Title: Drosophila melanogaster GCS2alpha (Glucosidase II subunit alpha) [Q7KMM4]

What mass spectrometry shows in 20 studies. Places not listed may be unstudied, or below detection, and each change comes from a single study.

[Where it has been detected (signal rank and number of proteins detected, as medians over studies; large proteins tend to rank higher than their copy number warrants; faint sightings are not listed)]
- S2R+ cells; #96 of 4200 (1 study)
- S2 cells (Drosophila melanogaster with Cricket paralysis virus); #120 of 1400 (1 study)
- S2 cells; #140 of 1400 (1 study)
- midgut; #170 of 1400 (3 studies, 140 to 490)
- prepupa; #550 of 6900 (1 study)
- trachea; #180 of 700 (1 study)
- testis; #560 of 5700 (1 study)
- embryo; #320 of 1600 (1 study)
- larva; #720 of 5100 (2 studies, 450 to 980)
- male accessory gland; #390 of 1500 (1 study)
- head; #1100 of 5300 (3 studies, 560 to 1100)
- flight muscle; #710 of 2200 (1 study)
- female reproductive tract; #1100 of 1700 (1 study)

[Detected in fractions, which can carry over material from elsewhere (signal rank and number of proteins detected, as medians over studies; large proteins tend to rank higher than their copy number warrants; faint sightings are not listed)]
- S2 cells, lipid droplets; #160 of 4100 (1 study)
- L2-4 cells, membranes; #340 of 3900 (1 study)
- L2-4 cells, soluble nuclear extract; #480 of 3800 (1 study)
- L2-4 cells, chromatin; #530 of 3400 (1 study)
- L2-4 cells, cytoplasm; #580 of 3300 (1 study)

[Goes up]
- indirect flight muscles of adult Drosophila melanogaster | salm knockdown vs wild type | 2.1x (n=2)

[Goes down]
- dissected guts of adult female Drosophila melanogaster | P. entomophila infection (16 h) vs uninfected | 1.9x (n=5)

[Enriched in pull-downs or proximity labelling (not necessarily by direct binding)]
- NeutrAvidin pull-downs of biotinylated proteins from fat body of Drosophila melanogaster larvae 0 h after wing imaginal disc ablation | Golgi Mgat2-TurboID vs lacZ without TurboID | 5.3x (n=3)
- NeutrAvidin pull-downs of biotinylated proteins from fat body of non-ablated Drosophila melanogaster larvae, sampled at the 0 h time point | Golgi Mgat2-TurboID vs lacZ without TurboID | quantified only in Golgi Mgat2-TurboID (n=3)
- anti-V5 pull-downs from Drosophila melanogaster S2 cells | V5-Sting pull-down vs EGFP control | 25x (n=6)
- anti-V5 pull-downs from Drosophila melanogaster S2 cells | V5-Sting with cGAS pull-down vs EGFP control | 22x (n=6)

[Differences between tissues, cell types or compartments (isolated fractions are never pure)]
- Drosophila melanogaster | jump muscle vs flight muscle | 1.3x higher (n=2)